Candida albicans LAG1, Sphingosine N-acyltransferase

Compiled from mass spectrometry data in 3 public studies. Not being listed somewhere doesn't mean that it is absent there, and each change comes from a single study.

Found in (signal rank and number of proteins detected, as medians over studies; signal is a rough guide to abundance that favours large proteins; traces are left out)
cultured cells [no. 1600 of 3800 (2 studies, 1400 to 1800)]
bone marrow-derived macrophages (Mus musculus with Candida albicans) [no. 4800 of 9300 (1 study)]

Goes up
Candida albicans SC5314 cells | Spider medium vs YNB minimal medium | 1.5× (n=4)